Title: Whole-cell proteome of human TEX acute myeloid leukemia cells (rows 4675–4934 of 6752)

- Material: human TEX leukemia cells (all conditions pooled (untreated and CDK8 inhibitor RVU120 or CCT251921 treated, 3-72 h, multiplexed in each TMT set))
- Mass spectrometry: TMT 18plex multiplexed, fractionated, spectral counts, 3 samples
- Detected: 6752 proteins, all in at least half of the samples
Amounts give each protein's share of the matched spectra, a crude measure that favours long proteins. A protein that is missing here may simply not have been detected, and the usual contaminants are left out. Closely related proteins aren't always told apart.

4675. ANXA5, Annexin A5; 40 ppm
4676. MCUR1, Mitochondrial calcium uniporter regulator 1; 40 ppm
4677. CAVIN1, Caveolae-associated protein 1; 40 ppm
4678. H1-2, Histone H1.2; 40 ppm
4679. SNUPN, Snurportin-1; 40 ppm
4680. TUBGCP5, Gamma-tubulin complex component 5; 40 ppm
4681. HLA-B, HLA class I histocompatibility antigen, B alpha chain; 40 ppm
4682. LIN28B/LIN28A, Protein lin-28 homolog B; 40 ppm
4683. COMMD1, COMM domain-containing protein 1; 40 ppm
4684. ZNF408, Zinc finger protein 408; 40 ppm
4685. CEP43, Centrosomal protein 43; 40 ppm
4686. EPDR1, Mammalian ependymin-related protein 1; 40 ppm
4687. GTPBP2, GTP-binding protein 2; 40 ppm
4688. ARHGAP26, Rho GTPase-activating protein 26; 40 ppm
4689. KAT6B, Histone acetyltransferase KAT6B; 40 ppm
4690. GSTM2, Glutathione S-transferase Mu 2; 40 ppm
4691. DCUN1D3, DCN1-like protein 3; 40 ppm
4692. GSTM4, Glutathione S-transferase Mu 4; 38 ppm
4693. RANGRF, Ran guanine nucleotide release factor; 38 ppm
4694. ING4, Inhibitor of growth protein 4; 38 ppm
4695. MICALL2, MICAL-like protein 2; 38 ppm
4696. ARB2A, Cotranscriptional regulator ARB2A; 38 ppm
4697. ATM, Serine-protein kinase ATM; 38 ppm
4698. ZFC3H1, Zinc finger C3H1 domain-containing protein; 38 ppm
4699. ZCCHC17, Zinc finger CCHC domain-containing protein 17; 38 ppm
4700. BPGM, Bisphosphoglycerate mutase; 38 ppm
4701. SS18, Protein SSXT; 38 ppm
4702. TBC1D10A, TBC1 domain family member 10A; 38 ppm
4703. SYPL1, Synaptophysin-like protein 1; 38 ppm
4704. CD48, CD48 antigen; 38 ppm
4705. HSD17B8, (3R)-3-hydroxyacyl-CoA dehydrogenase; 38 ppm
4706. IQGAP3, Ras GTPase-activating-like protein IQGAP3; 38 ppm
4707. FRMD8/FRMD8P1, FERM domain-containing protein 8; 38 ppm
4708. LPP, Lipoma-preferred partner; 38 ppm
4709. LDLR, Low-density lipoprotein receptor; 38 ppm
4710. SPINT2, Kunitz-type protease inhibitor 2; 38 ppm
4711. SRGN, Serglycin; 38 ppm
4712. NFX1, Transcriptional repressor NF-X1; 38 ppm
4713. PEX3, Peroxisomal biogenesis factor 3; 38 ppm
4714. KIF21B/KIF7/KIF21A, Kinesin-like protein KIF21B; 38 ppm
4715. FAM76B, Protein FAM76B; 38 ppm
4716. RIGI, Antiviral innate immune response receptor RIG-I; 38 ppm
4717. IFT25, Intraflagellar transport protein 25 homolog; 38 ppm
4718. NSL1, Kinetochore-associated protein NSL1 homolog; 38 ppm
4719. USP27X/USP51/USP22, Ubiquitin carboxyl-terminal hydrolase 27; 38 ppm
4720. CHM, Rab proteins geranylgeranyltransferase component A 1; 38 ppm
4721. RIOK2, Serine/threonine-protein kinase RIO2; 38 ppm
4722. MYO15A, Unconventional myosin-XV; 38 ppm
4723. RSL24D1, Probable ribosome biogenesis protein RLP24; 38 ppm
4724. MGRN1/RNF157, E3 ubiquitin-protein ligase MGRN1; 38 ppm
4725. TM7SF3, Transmembrane 7 superfamily member 3; 38 ppm
4726. SMAD1, Mothers against decapentaplegic homolog 1; 38 ppm
4727. NISCH, Nischarin; 38 ppm
4728. OCRL, Inositol polyphosphate 5-phosphatase OCRL; 38 ppm
4729. SH3BP5L, SH3 domain-binding protein 5-like; 38 ppm
4730. DFFB, DNA fragmentation factor subunit beta; 38 ppm
4731. RPS6KB2, Ribosomal protein S6 kinase beta-2; 38 ppm
4732. CDC26, Anaphase-promoting complex subunit CDC26; 38 ppm
4733. XPA, DNA repair protein complementing XP-A cells; 38 ppm
4734. MRPL10, Large ribosomal subunit protein uL10m; 38 ppm
4735. LAMTOR1, Ragulator complex protein LAMTOR1; 38 ppm
4736. BCL2L12, Bcl-2-like protein 12; 38 ppm
4737. ZNF24, Zinc finger protein 24; 38 ppm
4738. ACOX3, Peroxisomal acyl-coenzyme A oxidase 3; 38 ppm
4739. CNNM3, Metal transporter CNNM3; 38 ppm
4740. STEAP3, Metalloreductase STEAP3; 38 ppm
4741. FOSL2, Fos-related antigen 2; 38 ppm
4742. POMK, Protein O-mannose kinase; 38 ppm
4743. CEP128, Centrosomal protein of 128 kDa; 38 ppm
4744. DMAC2L, ATP synthase subunit s, mitochondrial; 38 ppm
4745. SLC39A11, Zinc transporter ZIP11; 38 ppm
4746. TAMM41, Phosphatidate cytidylyltransferase, mitochondrial; 38 ppm
4747. GABARAP/GABARAPL1, Gamma-aminobutyric acid receptor-associated protein; 38 ppm
4748. ACTR6, Actin-related protein 6; 38 ppm
4749. SPIN3/SPIN1, Spindlin-3; 38 ppm
4750. CMC4, Cx9C motif-containing protein 4; 38 ppm
4751. PARP9, Protein mono-ADP-ribosyltransferase PARP9; 38 ppm
4752. F8A1, 40-kDa huntingtin-associated protein; 38 ppm
4753. RASSF1, Ras association domain-containing protein 1; 38 ppm
4754. ZRSR2, U2 small nuclear ribonucleoprotein auxiliary factor 35 kDa subunit-related protein 2; 38 ppm
4755. TBC1D17, TBC1 domain family member 17; 38 ppm
4756. GOLGA7B/GOLGA7, Golgin subfamily A member 7B; 38 ppm
4757. MTMR2, Phosphatidylinositol-3,5-bisphosphate 3-phosphatase MTMR2; 38 ppm
4758. DOT1L, Histone-lysine N-methyltransferase, H3 lysine-79 specific; 38 ppm
4759. AP1S1/AP1S3, AP-1 complex subunit sigma-1A; 38 ppm
4760. GRAMD1A, Protein Aster-A; 38 ppm
4761. VAMP1/VAMP2, Vesicle-associated membrane protein 1; 38 ppm
4762. EIF2AK3, Eukaryotic translation initiation factor 2-alpha kinase 3; 38 ppm
4763. ACTMAP, Actin maturation protease; 38 ppm
4764. SLC2A1, Solute carrier family 2, facilitated glucose transporter member 1; 38 ppm
4765. DENND1C, DENN domain-containing protein 1C; 38 ppm
4766. HIKESHI, Protein Hikeshi; 38 ppm
4767. LSM7, U6 snRNA-associated Sm-like protein LSm7; 38 ppm
4768. IL2RG, Cytokine receptor common subunit gamma; 38 ppm
4769. HINT2, Adenosine 5'-monophosphoramidase HINT2; 38 ppm
4770. KSR1, Kinase suppressor of Ras 1; 38 ppm
4771. GLIPR1, Glioma pathogenesis-related protein 1; 38 ppm
4772. UBE3B, Ubiquitin-protein ligase E3B; 38 ppm
4773. KRAS, GTPase KRas; 38 ppm
4774. BRD9, Bromodomain-containing protein 9; 38 ppm
4775. ACAD8, Isobutyryl-CoA dehydrogenase, mitochondrial; 38 ppm
4776. GRB10, Growth factor receptor-bound protein 10; 38 ppm
4777. MBD4, Methyl-CpG-binding domain protein 4; 38 ppm
4778. SPDL1, Protein Spindly; 38 ppm
4779. TSTD1, Thiosulfate:glutathione sulfurtransferase; 38 ppm
4780. PISD, Phosphatidylserine decarboxylase proenzyme, mitochondrial; 38 ppm
4781. SEPTIN8, Septin-8; 38 ppm
4782. CBX4, E3 SUMO-protein ligase CBX4; 38 ppm
4783. TEFM, Transcription elongation factor, mitochondrial; 38 ppm
4784. IFIH1, Interferon-induced helicase C domain-containing protein 1; 38 ppm
4785. ARHGEF40, Rho guanine nucleotide exchange factor 40; 38 ppm
4786. TGFBRAP1, Transforming growth factor-beta receptor-associated protein 1; 38 ppm
4787. PTP4A2/PTP4A1, Protein tyrosine phosphatase type IVA 2; 38 ppm
4788. SPPL2B, Signal peptide peptidase-like 2B; 38 ppm
4789. CMIP, C-Maf-inducing protein; 38 ppm
4790. NRBF2, Nuclear receptor-binding factor 2; 38 ppm
4791. TFB1M, Dimethyladenosine transferase 1, mitochondrial; 38 ppm
4792. EIF4EBP2, Eukaryotic translation initiation factor 4E-binding protein 2; 38 ppm
4793. NCEH1, Neutral cholesterol ester hydrolase 1; 38 ppm
4794. KLF7/ZNF202/ZNF682/…, Krueppel-like factor 7; 38 ppm
4795. SHKBP1/KCTD3, SH3KBP1-binding protein 1; 38 ppm
4796. CD53, Leukocyte surface antigen CD53; 38 ppm
4797. XYLB, Xylulose kinase; 38 ppm
4798. INIP, SOSS complex subunit C; 38 ppm
4799. SMIM24, Small integral membrane protein 24; 38 ppm
4800. TMEM65, Transmembrane protein 65; 38 ppm
4801. MEX3C/MEX3B, RNA-binding E3 ubiquitin-protein ligase MEX3C; 38 ppm
4802. HYCC1, Hyccin; 38 ppm
4803. KDSR, 3-ketodihydrosphingosine reductase; 38 ppm
4804. GON4L, GON-4-like protein; 38 ppm
4805. ORC1, Origin recognition complex subunit 1; 38 ppm
4806. TRIM59, Tripartite motif-containing protein 59; 38 ppm
4807. SUFU, Suppressor of fused homolog; 35 ppm
4808. TACC1/TACC2, Transforming acidic coiled-coil-containing protein 1; 35 ppm
4809. SERINC1, Serine incorporator 1; 35 ppm
4810. CD151, CD151 antigen; 35 ppm
4811. TAPBPL, Tapasin-related protein; 35 ppm
4812. JAML, Junctional adhesion molecule-like; 35 ppm
4813. ABAT, 4-aminobutyrate aminotransferase, mitochondrial; 35 ppm
4814. CYTH1, Cytohesin-1; 35 ppm
4815. SAP30, Histone deacetylase complex subunit SAP30; 35 ppm
4816. KNL1, Outer kinetochore KNL1 complex subunit KNL1; 35 ppm
4817. ZFAND6, AN1-type zinc finger protein 6; 35 ppm
4818. MARCKSL1, MARCKS-related protein; 35 ppm
4819. CCPG1, Cell cycle progression protein 1; 35 ppm
4820. ZBED1, E3 SUMO-protein ligase ZBED1; 35 ppm
4821. RPUSD4, Pseudouridylate synthase RPUSD4, mitochondrial; 35 ppm
4822. RUFY2, RUN and FYVE domain-containing protein 2; 35 ppm
4823. POM121B/POM121C/POMZP3/…, Putative nuclear envelope pore membrane protein POM 121B; 35 ppm
4824. SSNA1, Microtubule nucleation factor SSNA1; 35 ppm
4825. SELENOT, Thioredoxin reductase-like selenoprotein T; 35 ppm
4826. PRKD3, Serine/threonine-protein kinase D3; 35 ppm
4827. EXOSC5, Exosome complex component RRP46; 35 ppm
4828. RRP36, Ribosomal RNA processing protein 36 homolog; 35 ppm
4829. ZNF737/ZNF85/ZNF273/…, Zinc finger protein 737; 35 ppm
4830. PHRF1, PHD and RING finger domain-containing protein 1; 35 ppm
4831. SCAMP4, Secretory carrier-associated membrane protein 4; 35 ppm
4832. CKAP4, Cytoskeleton-associated protein 4; 35 ppm
4833. MALT1, Mucosa-associated lymphoid tissue lymphoma translocation protein 1; 35 ppm
4834. OGFRL1, Opioid growth factor receptor-like protein 1; 35 ppm
4835. PIP5K1B/PIP5K1C, Phosphatidylinositol 4-phosphate 5-kinase type-1 beta; 35 ppm
4836. GINS3, DNA replication complex GINS protein PSF3; 35 ppm
4837. GON7, EKC/KEOPS complex subunit GON7; 35 ppm
4838. PHYH, Phytanoyl-CoA dioxygenase, peroxisomal; 35 ppm
4839. CRACD, Capping protein-inhibiting regulator of actin dynamics; 35 ppm
4840. PRKCH/PRKCE, Protein kinase C eta type; 35 ppm
4841. COQ7, NADPH-dependent 3-demethoxyubiquinone 3-hydroxylase, mitochondrial; 35 ppm
4842. BCL7B, B-cell CLL/lymphoma 7 protein family member B; 35 ppm
4843. BCOR, BCL-6 corepressor; 35 ppm
4844. CST7, Cystatin-F; 35 ppm
4845. TATDN2, 3'-5' RNA nuclease TATDN2; 35 ppm
4846. SH3BP1, SH3 domain-binding protein 1; 35 ppm
4847. ZNF330, Zinc finger protein 330; 35 ppm
4848. SLC39A10, Zinc transporter ZIP10; 35 ppm
4849. MMAA, Methylmalonic aciduria type A protein, mitochondrial; 35 ppm
4850. TBC1D10C, Carabin; 35 ppm
4851. S100P, Protein S100-P; 35 ppm
4852. ZNF318, Zinc finger protein 318; 35 ppm
4853. CCDC91, Coiled-coil domain-containing protein 91; 35 ppm
4854. PARL, Presenilin-associated rhomboid-like protein, mitochondrial; 35 ppm
4855. MRPL34, Large ribosomal subunit protein bL34m; 35 ppm
4856. MUL1, Mitochondrial ubiquitin ligase activator of NFKB 1; 35 ppm
4857. LIMD2, LIM domain-containing protein 2; 35 ppm
4858. AP5S1, AP-5 complex subunit sigma-1; 35 ppm
4859. RNASEL, 2-5A-dependent ribonuclease; 35 ppm
4860. LSM3, U6 snRNA-associated Sm-like protein LSm3; 35 ppm
4861. PREPL, Prolyl endopeptidase-like; 35 ppm
4862. ADAM15, Disintegrin and metalloproteinase domain-containing protein 15; 35 ppm
4863. COX7A2L, Cytochrome c oxidase subunit 7A2-like, mitochondrial; 35 ppm
4864. POP7, Ribonuclease P protein subunit p20; 35 ppm
4865. UBE2A, Ubiquitin-conjugating enzyme E2 A; 35 ppm
4866. EEPD1, Endonuclease/exonuclease/phosphatase family domain-containing protein 1; 35 ppm
4867. GLCCI1, Glucocorticoid-induced transcript 1 protein; 35 ppm
4868. HIRA, Protein HIRA; 35 ppm
4869. PATZ1, POZ-, AT hook-, and zinc finger-containing protein 1; 35 ppm
4870. ZNF131, Zinc finger protein 131; 35 ppm
4871. PLTP, Phospholipid transfer protein; 35 ppm
4872. C18orf21, UPF0711 protein C18orf21; 35 ppm
4873. DGUOK, Deoxyguanosine kinase, mitochondrial; 35 ppm
4874. ALG11, GDP-Man:Man(3)GlcNAc(2)-PP-Dol alpha-1,2-mannosyltransferase; 35 ppm
4875. METTL9, Protein-L-histidine N-pros-methyltransferase; 35 ppm
4876. ADCY7, Adenylate cyclase type 7; 35 ppm
4877. FBXL20/FBXL2, F-box/LRR-repeat protein 20; 35 ppm
4878. ERCC1, DNA excision repair protein ERCC-1; 35 ppm
4879. MCTP2, Multiple C2 and transmembrane domain-containing protein 2; 35 ppm
4880. TWF1, Twinfilin-1; 35 ppm
4881. SLC30A7, Zinc transporter 7; 35 ppm
4882. DAPK1, Death-associated protein kinase 1; 35 ppm
4883. CEP76, Centrosomal protein of 76 kDa; 35 ppm
4884. NPRL3, GATOR1 complex protein NPRL3; 35 ppm
4885. LYRM7, Complex III assembly factor LYRM7; 35 ppm
4886. NECTIN2, Nectin-2; 35 ppm
4887. REST, RE1-silencing transcription factor; 35 ppm
4888. CEP85, Centrosomal protein of 85 kDa; 35 ppm
4889. SLC7A1/SLC7A2, High affinity cationic amino acid transporter 1; 35 ppm
4890. PCLAF, PCNA-associated factor; 35 ppm
4891. FBXW9, F-box/WD repeat-containing protein 9; 35 ppm
4892. DDA1, DET1- and DDB1-associated protein 1; 35 ppm
4893. CLEC16A, Protein CLEC16A; 35 ppm
4894. LZTR1, Leucine-zipper-like transcriptional regulator 1; 35 ppm
4895. PDRG1, p53 and DNA damage-regulated protein 1; 35 ppm
4896. NDC1, Nucleoporin NDC1; 35 ppm
4897. GNA12, Guanine nucleotide-binding protein subunit alpha-12; 35 ppm
4898. ZNF195/ZNF678, Zinc finger protein 195; 35 ppm
4899. ZNF844/ZNF846/ZNF674/…, Zinc finger protein 844; 35 ppm
4900. PPP2R5C, Serine/threonine-protein phosphatase 2A 56 kDa regulatory subunit gamma isoform; 35 ppm
4901. KNSTRN, Small kinetochore-associated protein; 35 ppm
4902. PUS10, tRNA pseudouridine synthase Pus10; 35 ppm
4903. CIAO2B, Cytosolic iron-sulfur assembly component 2B; 35 ppm
4904. UPF3A, Regulator of nonsense transcripts 3A; 35 ppm
4905. MRPL55, Large ribosomal subunit protein mL55; 35 ppm
4906. OSBPL2, Oxysterol-binding protein-related protein 2; 35 ppm
4907. SVIL, Supervillin; 35 ppm
4908. NAT1, Arylamine N-acetyltransferase 1; 35 ppm
4909. MTMR12, Myotubularin-related protein 12; 35 ppm
4910. CAPN15, Calpain-15; 35 ppm
4911. PRDM10, PR domain zinc finger protein 10; 35 ppm
4912. PKN2, Serine/threonine-protein kinase N2; 35 ppm
4913. GNGT2/GNG11/GNGT1, Guanine nucleotide-binding protein G(I)/G(S)/G(O) subunit gamma-T2; 35 ppm
4914. SHARPIN, Sharpin; 35 ppm
4915. TMEM143, Transmembrane protein 143; 35 ppm
4916. NBR1, Next to BRCA1 gene 1 protein; 35 ppm
4917. TAPT1, Transmembrane anterior posterior transformation protein 1 homolog; 35 ppm
4918. LSM14B, Protein LSM14 homolog B; 35 ppm
4919. TRIM41, E3 ubiquitin-protein ligase TRIM41; 35 ppm
4920. RNF167, E3 ubiquitin-protein ligase RNF167; 35 ppm
4921. PLIN2, Perilipin-2; 35 ppm
4922. HS6ST1/HS6ST3, Heparan-sulfate 6-O-sulfotransferase 1; 35 ppm
4923. ARFRP1, ADP-ribosylation factor-related protein 1; 35 ppm
4924. DDHD2, Triacylglycerol hydrolase DDHD2; 35 ppm
4925. CENPH, Centromere protein H; 35 ppm
4926. SYNE1, Nesprin-1; 35 ppm
4927. EXTL2, Exostosin-like 2; 35 ppm
4928. ATF6B, Cyclic AMP-dependent transcription factor ATF-6 beta; 33 ppm
4929. COX19, Cytochrome c oxidase assembly protein COX19; 33 ppm
4930. NDUFAF3, NADH dehydrogenase [ubiquinone] 1 alpha subcomplex assembly factor 3; 33 ppm
4931. SUV39H1, Histone-lysine N-methyltransferase SUV39H1; 33 ppm
4932. C7orf25, UPF0415 protein C7orf25; 33 ppm
4933. RAMAC, RNA guanine-N7 methyltransferase activating subunit; 33 ppm
4934. PRUNE1, Exopolyphosphatase PRUNE1; 33 ppm